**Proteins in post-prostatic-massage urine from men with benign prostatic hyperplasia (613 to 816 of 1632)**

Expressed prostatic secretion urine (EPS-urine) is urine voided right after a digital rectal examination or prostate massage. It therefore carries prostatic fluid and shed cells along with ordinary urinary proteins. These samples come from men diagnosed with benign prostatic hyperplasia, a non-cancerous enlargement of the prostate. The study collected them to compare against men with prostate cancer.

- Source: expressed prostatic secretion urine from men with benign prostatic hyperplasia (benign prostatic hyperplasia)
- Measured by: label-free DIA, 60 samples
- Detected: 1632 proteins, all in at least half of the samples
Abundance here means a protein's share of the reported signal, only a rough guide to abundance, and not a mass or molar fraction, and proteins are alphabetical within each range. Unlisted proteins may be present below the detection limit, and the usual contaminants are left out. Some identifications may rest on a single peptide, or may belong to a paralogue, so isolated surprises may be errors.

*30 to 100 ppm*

| Gene name | Protein id |
| --- | --- |
| ACTN4 | O43707 |
| ACY1 | Q03154 |
| ADAMDEC1 | O15204 |
| ADAMTS1 | Q9UHI8 |
| ADH5 | P11766 |
| ADIRF | Q15847 |
| ALDH1A3 | P47895 |
| ALDH7A1 | P49419 |
| ALDH9A1 | P49189 |
| ANXA3 | P12429 |
| ANXA4 | P09525 |
| APEH | P13798 |
| APOA2 | P02652 |
| APOC3 | P02656 |
| APOL1 | O14791 |
| ARF3/ARF1 | P61204 |
| ARHGDIA | P52565 |
| ARPC4 | P59998 |
| ARRDC1 | Q8N5I2 |
| ASS1 | P00966 |
| ATP6V1B2 | P21281 |
| ATP6V1G1 | O75348 |
| AZU1 | P20160 |
| BDH2 | Q9BUT1 |
| BID | P55957 |
| BLVRB | P30043 |
| BMPR2 | Q13873 |
| C1orf159 | Q96HA4 |
| C1QTNF5 | Q9BXJ0 |
| C1S | P09871 |
| C6 | P13671 |
| CA1 | P00915 |
| CACNA2D1 | P54289 |
| CALM1 | P62158 |
| CAPG | P40121 |
| CAPN1 | P07384 |
| CAT | P04040 |
| CD109 | Q6YHK3 |
| CD151 | P48509 |
| CD163 | Q86VB7 |
| CD320 | Q9NPF0 |
| CD38 | P28907 |
| CDH17 | Q12864 |
| CDH3 | P22223 |
| CETP | P11597 |
| CFD | P00746 |
| CFHR4 | Q92496 |
| CHL1 | O00533 |
| CHMP2A | O43633 |
| CIB1 | Q99828 |
| CILP2 | Q8IUL8 |
| CMBL | Q96DG6 |
| CNTNAP2 | Q9UHC6 |
| COCH | O43405 |
| COL4A1/COL4A5 | P02462 |
| COL5A3 | P25940 |
| COLEC12 | Q5KU26 |
| COMP | P49747 |
| COMT | P21964 |
| COPB2 | P35606 |
| CPZ | Q66K79 |
| CRISPLD1 | Q9H336 |
| CRYL1 | Q9Y2S2 |
| CST4 | P01036 |
| CTTN | Q14247 |
| CZIB | Q9NWV4 |
| DAG1 | Q14118 |
| DCHS1 | Q96JQ0 |
| DDAH1 | O94760 |
| DLK2 | Q6UY11 |
| DOP1B | Q9Y3R5 |
| EEF2 | P13639 |
| EFNB1 | P98172 |
| EPS8L2 | Q9H6S3 |
| ESAM | Q96AP7 |
| ESD | P10768 |
| F11R | Q9Y624 |
| F9 | P00740 |
| FAM3C | Q92520 |
| FASN | P49327 |
| FBLN2 | P98095 |
| FGB | P02675 |
| FLNB | O75369 |
| FTH1 | P02794 |
| FTL | P02792 |
| FURIN | P09958 |
| GALE | Q14376 |
| GALNS | P34059 |
| GAS6 | Q14393 |
| GDF15 | Q99988 |
| GDI2 | P50395 |
| GGACT | Q9BVM4 |
| GGCT | O75223 |
| GLA | P06280 |
| GLO1 | Q04760 |
| GLOD4 | Q9HC38 |
| GNAI1 | P63096 |
| GNAI3 | P08754 |
| GNAS | P63092 |
| GPC1 | P35052 |
| GSR | P00390 |
| GSS | P48637 |
| HBD | P02042 |
| HINT1 | P49773 |
| HLA-A | P04439 |
| HRG | P04196 |
| HSP90AA1 | P07900 |
| HSPA5 | P11021 |
| ICAM1 | P05362 |
| IGF2R | P11717 |
| IGFALS | P35858 |
| ITFG1 | Q8TB96 |
| ITIH2 | P19823 |
| ITM2B | Q9Y287 |
| KHK | P50053 |
| KIRREL1 | Q96J84 |
| KRAS | P01116 |
| KRT18 | P05783 |
| KRT8 | P05787 |
| L1CAM | P32004 |
| LAMA5 | O15230 |
| LAMC1 | P11047 |
| LCAT | P04180 |
| LILRA5 | A6NI73 |
| LILRB4 | Q8NHJ6 |
| MAN2B1 | O00754 |
| MAN2B2 | Q9Y2E5 |
| MELTF | P08582 |
| MIA3 | Q5JRA6 |
| MMP9 | P14780 |
| MSLN | Q13421 |
| MSN | P26038 |
| MUC20 | Q8N307 |
| NAMPT | P43490 |
| NAPRT | Q6XQN6 |
| NBL1 | P41271 |
| NCAM1 | P13591 |
| NOTCH3 | Q9UM47 |
| OGFOD3 | Q6PK18 |
| OLR1 | P78380 |
| PAPPA2 | Q9BXP8 |
| PCDH12 | Q9NPG4 |
| PCMT1 | P22061 |
| PCOLCE2 | Q9UKZ9 |
| PCSK1N | Q9UHG2 |
| PEPD | P12955 |
| PGAM1 | P18669 |
| PGC | P20142 |
| PLAUR | Q03405 |
| PLBD2 | Q8NHP8 |
| PSMA3 | P25788 |
| PSMA5 | P28066 |
| PTGR1 | Q14914 |
| PTPRG | P23470 |
| PTPRJ | Q12913 |
| PVRIG | Q6DKI7 |
| PXDN | Q92626 |
| RAB1A | P62820 |
| RAB3B | P20337 |
| RAB7A | P51149 |
| RALB | P11234 |
| RAN | P62826 |
| RARRES2 | Q99969 |
| RNH1 | P13489 |
| ROR2 | Q01974 |
| RPS13 | P62277 |
| SCPEP1 | Q9HB40 |
| SELL | P14151 |
| SERPINA4 | P29622 |
| SERPIND1 | P05546 |
| SHISA2 | Q6UWI4 |
| SLC28A1 | O00337 |
| SLC38A10 | Q9HBR0 |
| SLC5A1 | P13866 |
| SLIT1 | O75093 |
| SPARCL1 | Q14515 |
| SRC | P12931 |
| ST14 | Q9Y5Y6 |
| ST6GAL1 | P15907 |
| STOM | P27105 |
| SUMO3/SUMO2/SUMO4 | P55854 |
| SUSD2 | Q9UGT4 |
| SYPL1 | Q16563 |
| SYTL1 | Q8IYJ3 |
| TCN2 | P20062 |
| TGM4 | P49221 |
| TICAM2/TMED7 | Q86XR7 |
| TIMP2 | P16035 |
| TKT | P29401 |
| TMEFF2 | Q9UIK5 |
| TMEM106B | Q9NUM4 |
| TMSB4X | P62328 |
| TOLLIP | Q9H0E2 |
| TPM3/TPM2/TPM1 | P06753 |
| TSTD1 | Q8NFU3 |
| TTN | Q8WZ42 |
| TXNDC5 | Q8NBS9 |
| UBA1 | P22314 |
| UPK2 | O00526 |
| VAMP8 | Q9BV40 |
| VDAC2 | P45880 |
| WASH3P/WASH2P | C4AMC7 |
| WDR1 | O75083 |
| YWHAG | P61981 |